# Probably inactive leucine-rich repeat receptor-like protein kinase At3g28040 (At3g28040), Arabidopsis thaliana

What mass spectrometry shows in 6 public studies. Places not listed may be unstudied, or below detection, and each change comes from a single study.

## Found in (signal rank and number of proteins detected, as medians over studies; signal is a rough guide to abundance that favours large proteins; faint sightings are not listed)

leaf — no. 2700 of 4300 (1 study)
seedling — no. 3900 of 5800 (1 study)

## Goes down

seedlings of Arabidopsis thaliana Col-0 | 150 mM NaCl for 2 days vs untreated, in Col-0 | 2.9-fold (n=3)

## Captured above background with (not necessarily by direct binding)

anti-GFP pull-downs from leaves of adult Arabidopsis thaliana plants inoculated with Pseudomonas syringae pv. tomato DC3000 hrcC- | YFP-RH3 pull-down vs untransformed control, Pst DC3000 hrcC- inoculated | quantified only in RH3 hrcC- (n=3)
streptavidin pull-downs from 7-day-old Arabidopsis thaliana seedlings expressing TurboID-Venus-ROP6 vs streptavidin pull-downs from 7-day-old Arabidopsis thaliana seedlings expressing TurboID-YFP | TurboID-ROP6 pull-down vs TurboID-YFP alone, both IAA-treated | quantified only in ROP6 IAA (n=3)

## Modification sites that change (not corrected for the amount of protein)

K728 ubiquitination (K-ε-GG) (Q9LRT1): 10-day-old Arabidopsis thaliana seedlings | dexamethasone (10 µM, 6 h, VND7 induction) vs mock, in VND7-VP16-GR line | 4.7-fold lower (n=4)
K780 ubiquitination (K-ε-GG) (Q9LRT1): 10-day-old Arabidopsis thaliana seedlings | dexamethasone (10 µM, 6 h, VND7 induction) vs mock, in VND7-VP16-GR line | quantified only in VND7 mock (n=4)